ahcy-1, Adenosylhomocysteinase in Caenorhabditis elegans [P27604]

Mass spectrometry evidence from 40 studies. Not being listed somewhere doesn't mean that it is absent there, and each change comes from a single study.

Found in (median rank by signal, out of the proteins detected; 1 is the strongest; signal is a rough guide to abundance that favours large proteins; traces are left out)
* gravid adult [rank 3 of 3400 (1 study)]
* adult worm [rank 3 of 2100 (1 study)]
* larva [rank 4 of 3300 (1 study)]
* whole body [rank 6 of 4700 (11 studies, middle half 4 to 12)]
* L4 larva [rank 6 of 3800 (2 studies, 4 to 7)]
* whole organism [rank 6 of 3800 (7 studies, 3 to 150)]
* whole animal [rank 7 of 4300 (5 studies, 3 to 72)]
* gonad [rank 6 of 2500 (1 study)]
* intestine [rank 9 of 2100 (1 study)]
* young adult [rank 12 of 3000 (4 studies, 9 to 17)]
* whole worm [rank 9 of 1400 (1 study)]
* dauer larva [rank 14 of 3100 (1 study)]
* embryo [rank 14 of 1900 (1 study)]
* whole body (Caenorhabditis elegans with Salmonella enterica) [rank 7 of 320 (1 study)]
* germline [rank 29 of 720 (1 study)]

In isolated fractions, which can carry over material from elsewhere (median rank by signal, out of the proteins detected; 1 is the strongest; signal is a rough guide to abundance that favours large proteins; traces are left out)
* whole-animal lysate, insoluble fraction [rank 7 of 2700 (1 study)]
* whole animal, insoluble fraction [rank 9 of 3900 (1 study)]
* whole-animal lysate, soluble fraction [rank 11 of 4000 (1 study)]
* larva, soluble fraction [rank 19 of 790 (1 study)]
* L4 larva, mitochondria [rank 88 of 5900 (1 study)]
* whole animal, polysomes [rank 94 of 2900 (1 study)]

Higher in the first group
* L3 larvae (exiting dauer) vs dauer larvae, in whole daf-2(e1370) mutant Caenorhabditis elegans larvae: 2-fold (n=3)

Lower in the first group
* adult day 10 vs adult day 1, in single whole adult Caenorhabditis elegans worms: 3.3-fold (n=10)
* adult day 5 vs adult day 1, in single whole adult Caenorhabditis elegans worms: 2.1-fold (n=11)
* adult day 10 vs adult day 5, in single whole adult Caenorhabditis elegans worms: 1.6-fold (n=10)
* day 6 vs day 0, wild type, in insoluble protein aggregates from Caenorhabditis elegans: 2-fold (n=3)
* day 15 vs day 1 of adulthood, wild type, in whole adult C. elegans worms: 1.7-fold (n=4)
* adult day 12 vs adult day 2, both control RNAi, in whole adult Caenorhabditis elegans worms fed E. coli HT115: 2-fold (n=5)

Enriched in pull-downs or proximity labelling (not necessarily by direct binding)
* PID-1 immunoprecipitation from wild type vs from pid-1 mutant, in anti-PID-1 immunoprecipitations from nongravid adult Caenorhabditis elegans extracts: 2.1-fold (n=4)
* telomeric DNA (TTAGGC)n pull-down vs control DNA (AGGTCA)n pull-down, in biotinylated DNA pull-downs from nuclear-enriched extracts of gravid adult Caenorhabditis elegans: 2.1-fold (n=8, technical repeats)
* TurboID::PRG-1 pull-down vs TurboID::PIE-1 3'UTR control, in TurboID proximity-labelling pull-downs from adult Caenorhabditis elegans: 2.8-fold (n=3)